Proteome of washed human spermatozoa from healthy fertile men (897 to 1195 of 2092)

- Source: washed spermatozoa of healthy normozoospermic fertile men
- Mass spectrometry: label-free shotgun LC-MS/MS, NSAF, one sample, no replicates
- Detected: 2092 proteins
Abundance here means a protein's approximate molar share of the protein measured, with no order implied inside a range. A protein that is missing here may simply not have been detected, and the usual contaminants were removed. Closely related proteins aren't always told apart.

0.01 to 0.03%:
gene,protein_id,protein_name
A0A087X0K1,A0A087X0K1,Calcium-binding protein 39 (A0A087X0K1_HUMAN)
A0A087X1G7,A0A087X1G7,Selenoprotein F (A0A087X1G7_HUMAN)
A0A0D9SG95,A0A0D9SG95,T-complex protein 1 subunit eta (A0A0D9SG95_HUMAN)
A0A1W2PRP1,A0A1W2PRP1,"Keratin, type II cytoskeletal 7 (A0A1W2PRP1_HUMAN)"
A0A3B3ISG8,A0A3B3ISG8,Ricin B-type lectin domain-containing protein (A0A3B3ISG8_HUMAN)
AASDHPPT,E9PLW6,4'-phosphopantetheinyl transferase (Fragment) (E9PLW6_HUMAN)
ACAA2,A0A0B4J2A4,"3-ketoacyl-CoA thiolase, mitochondrial (A0A0B4J2A4_HUMAN)"
ACAD8,Q9UKU7,"Isobutyryl-CoA dehydrogenase, mitochondrial"
ACADVL,P49748,"Very long-chain specific acyl-CoA dehydrogenase, mitochondrial"
ACOT8,E9PJN0,Acyl-coenzyme A thioesterase 8 (E9PJN0_HUMAN)
ADAMTS1,A0A7I2V5J1,A disintegrin and metalloproteinase with thrombospondin motifs 1 (A0A7I2V5J1_HUMAN)
ADI1,Q9BV57,Acireductone dioxygenase
AGA,P20933,N(4)-(beta-N-acetylglucosaminyl)-L-asparaginase
AK8,Q96MA6,Adenylate kinase 8
ANXA7,P20073,Annexin A7
APEH,C9JIF9,Acyl-peptide hydrolase (C9JIF9_HUMAN)
AQP7,B7Z4U2,Aquaporin-7 (B7Z4U2_HUMAN)
ARCN1,B0YIW6,Coatomer subunit delta (B0YIW6_HUMAN)
ARHGAP1,Q07960,Rho GTPase-activating protein 1
ARPC1A,Q92747,Actin-related protein 2/3 complex subunit 1A
ARPC2,O15144,Actin-related protein 2/3 complex subunit 2
ARPC5L,Q9BPX5,Actin-related protein 2/3 complex subunit 5-like protein
ATIC,P31939,Bifunctional purine biosynthesis protein ATIC
ATL3,F5H6I7,Atlastin-3 (F5H6I7_HUMAN)
ATP6V1A,P38606,V-type proton ATPase catalytic subunit A
ATP6V1B2,P21281,"V-type proton ATPase subunit B, brain isoform"
ATP6V1E1,P36543,V-type proton ATPase subunit E 1
ATP6V1F,Q16864,V-type proton ATPase subunit F
ATP6V1G2-DDX39B,F2Z307,V-type proton ATPase subunit G (F2Z307_HUMAN)
AZU1,P20160,Azurocidin
B4GALT1,P15291,"Beta-1,4-galactosyltransferase 1"
BPIFA3,Q9BQP9,BPI fold-containing family A member 3
BPNT1,A6NF51,"3'(2'),5'-bisphosphate nucleotidase 1 (A6NF51_HUMAN)"
BRI3BP,A0A5F9ZHY7,BRI3-binding protein (A0A5F9ZHY7_HUMAN)
BZW1,Q7L1Q6,eIF5-mimic protein 2
C1orf202,A0A1W2PPE3,Uncharacterized protein C1orf202
CAMK2B,H7BXS4,Calcium/calmodulin-dependent protein kinase type II subunit beta (H7BXS4_HUMAN)
CAND1,Q86VP6,Cullin-associated NEDD8-dissociated protein 1
CAPN1,P07384,Calpain-1 catalytic subunit
CAPN2,P17655,Calpain-2 catalytic subunit
CASP6,P55212,Caspase-6
CBR3,O75828,Carbonyl reductase [NADPH] 3
CD14,P08571,Monocyte differentiation antigen CD14
CDH1,P12830,Cadherin-1
CETN1,Q12798,Centrin-1
CFAP144P1,Q6ZVS7,Protein CFAP144P1
CFAP299,Q6V702,Cilia- and flagella-associated protein 299
CFAP52,Q8N1V2,Cilia- and flagella-associated protein 52
CFAP90,A4QMS7,Cilia- and flagella-associated protein 90
CHMP4B,Q9H444,Charged multivesicular body protein 4b
CIMAP1C,Q8IXM7,Protein CIMAP1C
CNPY2,F8VXJ7,Protein canopy homolog 2 (Fragment) (F8VXJ7_HUMAN)
COASY,Q13057,Bifunctional coenzyme A synthase
COMMD3,H0Y4W0,COMM domain-containing protein 3 (Fragment) (H0Y4W0_HUMAN)
COPB1,P53618,Coatomer subunit beta
COPG1,Q9Y678,Coatomer subunit gamma-1
COX6C,P09669,Cytochrome c oxidase subunit 6C
CPQ,Q9Y646,Carboxypeptidase Q
CPTP,Q5TA50,Ceramide-1-phosphate transfer protein
CPZ,Q66K79,Carboxypeptidase Z
CSNK2A2,H3BNI9,Non-specific serine/threonine protein kinase (H3BNI9_HUMAN)
CSRP1,E9PS42,Cysteine and glycine-rich protein 1 (E9PS42_HUMAN)
CTSG,P08311,Cathepsin G
CYB561,F5H757,Cytochrome b-561 (F5H757_HUMAN)
CYB5B,H3BUX2,Cytochrome b5 type B (H3BUX2_HUMAN)
CYLC2,Q14093,Cylicin-2
DBNL,B4DDD6,Drebrin-like protein (B4DDD6_HUMAN)
DCDC2C,A8MYV0,Doublecortin domain-containing protein 2C
DCTN6,O00399,Dynactin subunit 6
DDI1,Q8WTU0,Protein DDI1 homolog 1
DEFB132,Q7Z7B7,Beta-defensin 132
DERL1,B4E1G1,Derlin (B4E1G1_HUMAN)
DHRS11,Q6UWP2,Dehydrogenase/reductase SDR family member 11
DLST,P36957,"Dihydrolipoyllysine-residue succinyltransferase component of 2-oxoglutarate dehydrogenase complex, mitochondrial"
DMAC2L,Q99766,"ATP synthase subunit s, mitochondrial"
DNAJC3,Q13217,DnaJ homolog subfamily C member 3
DNAJC5,Q9H3Z4,DnaJ homolog subfamily C member 5
DNAJC9,Q8WXX5,DnaJ homolog subfamily C member 9
DPY19L1,A0A1B0GW05,Probable C-mannosyltransferase DPY19L1 (A0A1B0GW05_HUMAN)
DRG2,A8MZF9,Developmentally-regulated GTP-binding protein 2 (A8MZF9_HUMAN)
DTYMK,P23919,Thymidylate kinase
EFCAB10,C9J654,EF-hand calcium-binding domain-containing protein 10 (C9J654_HUMAN)
EIF2B1,Q14232,Translation initiation factor eIF2B subunit alpha
EIF3K,A0A087WVB9,Eukaryotic translation initiation factor 3 subunit K (A0A087WVB9_HUMAN)
EIF3M,H0YCQ8,Eukaryotic translation initiation factor 3 subunit M (Fragment) (H0YCQ8_HUMAN)
ERGIC1,Q969X5,Endoplasmic reticulum-Golgi intermediate compartment protein 1
ETF1,B7Z7P8,Eukaryotic peptide chain release factor subunit 1 (B7Z7P8_HUMAN)
F8W914,F8W914,Reticulon (F8W914_HUMAN)
FAF2,Q96CS3,FAS-associated factor 2
FAM162A,E9PH05,Protein FAM162A (E9PH05_HUMAN)
FBLN2,P98095,Fibulin-2
FDPS,A0A087WVN4,Farnesyl pyrophosphate synthase (Fragment) (A0A087WVN4_HUMAN)
FIS1,Q9Y3D6,Mitochondrial fission 1 protein
FKBP5,Q13451,Peptidyl-prolyl cis-trans isomerase FKBP5
FOLH1,Q04609,Glutamate carboxypeptidase 2
GAA,P10253,Lysosomal alpha-glucosidase
GALM,B8ZZ75,Galactose mutarotase (B8ZZ75_HUMAN)
GANAB,Q14697,Neutral alpha-glucosidase AB
GARIN4,Q8IYT1,Golgi-associated RAB2 interactor protein 4
GARIN5A,A0A075B789,Protein FAM71E1 (A0A075B789_HUMAN)
GATD3,H7C1F6,"Glutamine amidotransferase-like class 1 domain-containing protein 3, mitochondrial (Fragment) (H7C1F6_HUMAN)"
GDF15,Q99988,Growth/differentiation factor 15
GET4,Q7L5D6,Golgi to ER traffic protein 4 homolog
GGACT,Q9BVM4,Gamma-glutamylaminecyclotransferase
GGPS1,O95749,Geranylgeranyl pyrophosphate synthase
GLRX,P35754,Glutaredoxin-1
GLRX3,O76003,Glutaredoxin-3
GLRX5,Q86SX6,"Glutaredoxin-related protein 5, mitochondrial"
GMDS,O60547,"GDP-mannose 4,6 dehydratase"
GMPR,P36959,GMP reductase 1
GNA11,P29992,Guanine nucleotide-binding protein subunit alpha-11
GNAO1,A0A1W2PP38,Guanine nucleotide-binding protein G(o) subunit alpha (Fragment) (A0A1W2PP38_HUMAN)
GNG12,Q9UBI6,Guanine nucleotide-binding protein G(I)/G(S)/G(O) subunit gamma-12
GNPNAT1,G3V4W4,Glucosamine 6-phosphate N-acetyltransferase (Fragment) (G3V4W4_HUMAN)
GPC4,O75487,Glypican-4
H7C278,H7C278,Aspartyl-tRNA synthetase (Fragment) (H7C278_HUMAN)
H7C2Y5,H7C2Y5,DnaJ_C domain-containing protein (Fragment) (H7C2Y5_HUMAN)
HEXA,H3BP20,Beta-hexosaminidase (H3BP20_HUMAN)
HINT3,Q9NQE9,Adenosine 5'-monophosphoramidase HINT3
HSD17B12,A0A1B0GV93,Very-long-chain 3-oxoacyl-CoA reductase (A0A1B0GV93_HUMAN)
HSP90AA4P,Q58FG1,Putative heat shock protein HSP 90-alpha A4
HSPA13,P48723,Heat shock 70 kDa protein 13
HSPA6,P17066,Heat shock 70 kDa protein 6
HSPA7,P48741,Putative heat shock 70 kDa protein 7
HSPA9,A0A7I2V2S7,75 kDa glucose-regulated protein (A0A7I2V2S7_HUMAN)
HSPBP1,Q9NZL4,Hsp70-binding protein 1
IDH3B,A0A087WZN1,Isocitrate dehydrogenase
IGHG4,P01861,Immunoglobulin heavy constant gamma 4
ISOC1,Q96CN7,Isochorismatase domain-containing protein 1
IST1,H3BUI0,IST1 homolog (Fragment) (H3BUI0_HUMAN)
IVD,A0A087WVD3,"Isovaleryl-CoA dehydrogenase, mitochondrial (Fragment) (A0A087WVD3_HUMAN)"
IZUMO3,S4R3E6,Izumo sperm-egg fusion protein 3 (S4R3E6_HUMAN)
JAGN1,Q8N5M9,Protein jagunal homolog 1
KARS1,Q15046,Lysine--tRNA ligase
KDELR1,P24390,ER lumen protein-retaining receptor 1
KDELR2,H7BYF7,ER lumen protein-retaining receptor 2 (H7BYF7_HUMAN)
KDELR3,O43731,ER lumen protein-retaining receptor 3
KRT18,F8VZY9,"Keratin, type I cytoskeletal 18 (F8VZY9_HUMAN)"
KRT19,P08727,"Keratin, type I cytoskeletal 19"
KRT7,P08729,"Keratin, type II cytoskeletal 7"
LAMP2,P13473,Lysosome-associated membrane glycoprotein 2
LAMTOR3,Q9UHA4,Ragulator complex protein LAMTOR3
LEFTY1,O75610,Left-right determination factor 1
LEFTY2,O00292,Left-right determination factor 2
LELP1,Q5T871,Late cornified envelope-like proline-rich protein 1
LGALSL,Q3ZCW2,Galectin-related protein
LHPP,Q9H008,Phospholysine phosphohistidine inorganic pyrophosphate phosphatase
LMAN1,P49257,Protein ERGIC-53
LRRC23,Q53EV4,Leucine-rich repeat-containing protein 23
LRRC57,Q8N9N7,Leucine-rich repeat-containing protein 57
LSM2,Q9Y333,U6 snRNA-associated Sm-like protein LSm2
LXN,Q9BS40,Latexin
LYZ,P61626,Lysozyme C
MCTS1,Q9ULC4,Malignant T-cell-amplified sequence 1
MFAP4,K7ES70,Microfibril-associated glycoprotein 4 (K7ES70_HUMAN)
MFGE8,Q08431,Lactadherin
MGST2,Q99735,Microsomal glutathione S-transferase 2
MKKS,Q9NPJ1,Molecular chaperone MKKS
MME,P08473,Neprilysin
MPC1L,P0DKB6,Mitochondrial pyruvate carrier 1-like protein
MSN,P26038,Moesin
MSRA,Q9UJ68,Mitochondrial peptide methionine sulfoxide reductase
MT-ND2,P03891,NADH-ubiquinone oxidoreductase chain 2
MTAP,B4DUC8,S-methyl-5'-thioadenosine phosphorylase (B4DUC8_HUMAN)
MTX2,C9JNK6,Metaxin-2 (C9JNK6_HUMAN)
MVD,P53602,Diphosphomevalonate decarboxylase
MYDGF,M0QYN0,Myeloid-derived growth factor (M0QYN0_HUMAN)
MYG1,Q9HB07,MYG1 exonuclease
MYL6B,F8W1I5,Myosin light chain 6B (F8W1I5_HUMAN)
NAA50,C9J5D1,N-alpha-acetyltransferase 50 (C9J5D1_HUMAN)
NARS1,O43776,"Asparagine--tRNA ligase, cytoplasmic"
NDUFA6,A0A2Y9D025,Complex I-B14 (A0A2Y9D025_HUMAN)
NDUFAF3,Q9BU61,NADH dehydrogenase [ubiquinone] 1 alpha subcomplex assembly factor 3
NDUFS6,D6RBT3,"NADH dehydrogenase [ubiquinone] iron-sulfur protein 6, mitochondrial (D6RBT3_HUMAN)"
NDUFS7,O75251,"NADH dehydrogenase [ubiquinone] iron-sulfur protein 7, mitochondrial"
NDUFV1,E9PPR0,"NADH dehydrogenase [ubiquinone] flavoprotein 1, mitochondrial (Fragment) (E9PPR0_HUMAN)"
NDUFV2,E7EPT4,"NADH dehydrogenase [ubiquinone] flavoprotein 2, mitochondrial (E7EPT4_HUMAN)"
NEDD8-MDP1,S4R3E9,Ubiquitin-like protein NEDD8
NIF3L1,Q9GZT8,NIF3-like protein 1
NIPSNAP1,H7C2U6,Protein NipSnap homolog 1 (Fragment) (H7C2U6_HUMAN)
NIT2,Q9NQR4,Omega-amidase NIT2
NME3,Q13232,Nucleoside diphosphate kinase 3
NPR3,P17342,Atrial natriuretic peptide receptor 3
NT5C2,A0A6Q8PHP0,Cytosolic purine 5'-nucleotidase (A0A6Q8PHP0_HUMAN)
NUBP1,P53384,Cytosolic Fe-S cluster assembly factor NUBP1
NUDC,Q9Y266,Nuclear migration protein nudC
NUP54,Q7Z3B4,Nucleoporin p54
ORM2,P19652,Alpha-1-acid glycoprotein 2
OSTF1,Q92882,Osteoclast-stimulating factor 1
PBDC1,Q9BVG4,Protein PBDC1
PDCD6IP,Q8WUM4,Programmed cell death 6-interacting protein
PDHX,O00330,"Pyruvate dehydrogenase protein X component, mitochondrial"
PEF1,Q9UBV8,Peflin
PFDN1,D6RGG5,Prefoldin subunit 1 (D6RGG5_HUMAN)
PFDN2,Q9UHV9,Prefoldin subunit 2
PGAM5,F5GXG4,"Serine/threonine-protein phosphatase PGAM5, mitochondrial (F5GXG4_HUMAN)"
PGM3,A0A494C1Q4,Acetylglucosamine phosphomutase (Fragment) (A0A494C1Q4_HUMAN)
PLSCR2,Q9NRY7,Phospholipid scramblase 2
PPA2,Q9H2U2,"Inorganic pyrophosphatase 2, mitochondrial"
PPIL6,Q8IXY8,Probable inactive peptidyl-prolyl cis-trans isomerase-like 6
PRDX3,P30048,"Thioredoxin-dependent peroxide reductase, mitochondrial"
PRKACG,P22612,cAMP-dependent protein kinase catalytic subunit gamma
PRPSAP1,B4DP31,Phosphoribosyl pyrophosphate synthase-associated protein 1 (B4DP31_HUMAN)
PRSS37,A4D1T9,Probable inactive serine protease 37
PRSS54,F5H6C6,Inactive serine protease 54 (F5H6C6_HUMAN)
PRXL2A,Q9BRX8,Peroxiredoxin-like 2A
PRXL2B,A0A0A0MT35,Prostamide/prostaglandin F synthase (A0A0A0MT35_HUMAN)
PSAT1,Q9Y617,Phosphoserine aminotransferase
PSMB9,A0A0G2JJA7,Proteasome subunit beta (A0A0G2JJA7_HUMAN)
PSMD2,Q13200,26S proteasome non-ATPase regulatory subunit 2
PSMD5,Q16401,26S proteasome non-ATPase regulatory subunit 5
PSMF1,Q5QPM7,Proteasome inhibitor PI31 subunit (Q5QPM7_HUMAN)
PSMG1,O95456,Proteasome assembly chaperone 1
PSMG4,F2Z3E0,Proteasome assembly chaperone 4 (F2Z3E0_HUMAN)
PTGES,O14684,Prostaglandin E synthase
Q5TAE8,Q5TAE8,ERO1-like protein beta (Fragment) (Q5TAE8_HUMAN)
QNG1,Q5T6V5,Queuosine 5'-phosphate N-glycosylase/hydrolase
RAB21,Q9UL25,Ras-related protein Rab-21
RAB25,P57735,Ras-related protein Rab-25
RAB3C,Q96E17,Ras-related protein Rab-3C
RABL3,C9JXM3,Rab-like protein 3 (C9JXM3_HUMAN)
RAD23B,P54727,UV excision repair protein RAD23 homolog B
RARS1,P54136,"Arginine--tRNA ligase, cytoplasmic"
RBBP9,O75884,Serine hydrolase RBBP9
RCN2,H0YL43,Reticulocalbin-2 (Fragment) (H0YL43_HUMAN)
REEP5,H0Y8J8,Receptor expression-enhancing protein (Fragment) (H0Y8J8_HUMAN)
RHEB,Q15382,GTP-binding protein Rheb
RND2,P52198,Rho-related GTP-binding protein RhoN
RPL19,A0A7I2V4U6,Ribosomal protein L19 (A0A7I2V4U6_HUMAN)
RPL31,B7Z4C8,60S ribosomal protein L31 (B7Z4C8_HUMAN)
RPL7A,Q5T8U3,60S ribosomal protein L7a (Fragment) (Q5T8U3_HUMAN)
RPS28,P62857,Small ribosomal subunit protein eS28
RPS4Y2,Q8TD47,"Small ribosomal subunit protein eS4, Y isoform 2"
RRAS,P10301,Ras-related protein R-Ras
RRAS2,E9PK85,Ras-related protein R-Ras2 (Fragment) (E9PK85_HUMAN)
RSPH14,H7C3W6,Radial spoke head 14 homolog (Fragment) (H7C3W6_HUMAN)
RSPH3,A0A0C4DFU3,Radial spoke head protein 3 homolog (A0A0C4DFU3_HUMAN)
SARS1,P49591,"Serine--tRNA ligase, cytoplasmic"
SCRN1,Q12765,Secernin-1
SEPTIN10,B5ME97,"Septin 10, isoform CRA_c (B5ME97_HUMAN)"
SERPINB5,P36952,Serpin B5
SERPINI1,Q99574,Neuroserpin
SHMT1,P34896,"Serine hydroxymethyltransferase, cytosolic"
SLC25A20,C9JPE1,Mitochondrial carnitine/acylcarnitine carrier protein (C9JPE1_HUMAN)
SLC25A42,Q86VD7,Mitochondrial coenzyme A transporter SLC25A42
SLC2A5,P22732,"Solute carrier family 2, facilitated glucose transporter member 5"
SPACA4,Q8TDM5,Sperm acrosome membrane-associated protein 4
SPAM1,P38567,Hyaluronidase PH-20
SPATA31F1,Q6ZU69,Protein SPATA31F1
SPATA4,Q8NEY3,Spermatogenesis-associated protein 4
SPATA6,A8MU33,Spermatogenesis-associated protein 6 (A8MU33_HUMAN)
SPMIP1,A0A1B0GUX0,Protein SPMIP1
SPMIP2,Q96LM5,Protein SPMIP2
SRI,C9J0K6,Sorcin (C9J0K6_HUMAN)
SSR3,C9JA28,Signal sequence receptor subunit gamma (C9JA28_HUMAN)
STARD10,F5GY11,START domain-containing protein 10 (F5GY11_HUMAN)
STEAP4,Q687X5,Metalloreductase STEAP4
STIP1,P31948,Stress-induced-phosphoprotein 1
STX12,Q86Y82,Syntaxin-12
SUCLA2,Q5T9Q5,Succinate--CoA ligase
SUGT1,Q9Y2Z0,Protein SGT1 homolog
TBC1D21,Q8IYX1,TBC1 domain family member 21
TBL2,E9PF19,Transducin beta-like protein 2 (E9PF19_HUMAN)
TEKTIP1,A6NCJ1,Tektin bundle-interacting protein 1
TEX35,Q5T0J7,Testis-expressed protein 35
TEX44,Q53QW1,Testis-expressed protein 44
TEX46,A0A0D9SG83,Testis-expressed protein 46 (Fragment) (A0A0D9SG83_HUMAN)
TEX47,Q8TBZ9,Testis-expressed protein 47
TFG,A0A6Q8PGS4,Protein TFG (A0A6Q8PGS4_HUMAN)
TGM2,P21980,Protein-glutamine gamma-glutamyltransferase 2
THTPA,Q9BU02,Thiamine-triphosphatase
TMEM109,Q9BVC6,Voltage-gated monoatomic cation channel TMEM109
TMEM191B,A0A087X073,Transmembrane protein 191B (Fragment) (A0A087X073_HUMAN)
TMEM191C,A0A804HIB0,Transmembrane protein 191C (A0A804HIB0_HUMAN)
TMEM239,Q8WW34,Transmembrane protein 239
TMEM256-PLSCR3,K7ENI6,TMEM256-PLSCR3 readthrough (NMD candidate) (K7ENI6_HUMAN)
TMEM33,D6RAA6,Transmembrane protein 33 (Fragment) (D6RAA6_HUMAN)
TMEM38B,Q9NVV0,Trimeric intracellular cation channel type B
TMT1A,F8VQX6,Methyltransferase-like protein 7A (Fragment) (F8VQX6_HUMAN)
TMX4,Q9H1E5,Thioredoxin-related transmembrane protein 4
TNFSF10,P50591,Tumor necrosis factor ligand superfamily member 10
TOM1L2,Q6ZVM7,TOM1-like protein 2
TRIML1,Q8N9V2,Probable E3 ubiquitin-protein ligase TRIML1
TSG101,F5H442,Tumor susceptibility gene 101 protein (F5H442_HUMAN)
TSGA10,B8ZZZ9,Testis-specific gene 10 protein (Fragment) (B8ZZZ9_HUMAN)
TSPAN16,Q9UKR8,Tetraspanin-16
TSPAN8,P19075,Tetraspanin-8
TSSK2,Q96PF2,Testis-specific serine/threonine-protein kinase 2
TUBAL3,A6NHL2,Tubulin alpha chain-like 3
TWF1,F8VS81,Twinfilin-1 (Fragment) (F8VS81_HUMAN)
TXNL1,K7ER96,Thioredoxin-like protein 1 (Fragment) (K7ER96_HUMAN)
UBE2D3,A0A087WY85,Ubiquitin-conjugating enzyme E2 D3 (A0A087WY85_HUMAN)
UQCRH,P07919,"Cytochrome b-c1 complex subunit 6, mitochondrial"
UQCRQ,O14949,Cytochrome b-c1 complex subunit 8
VAMP2,P63027,Vesicle-associated membrane protein 2
VAMP4,O75379,Vesicle-associated membrane protein 4
VBP1,P61758,Prefoldin subunit 3
VPS35,Q96QK1,Vacuolar protein sorting-associated protein 35
VTA1,A0A087WY55,"Chromosome 6 open reading frame 55, isoform CRA_b (A0A087WY55_HUMAN)"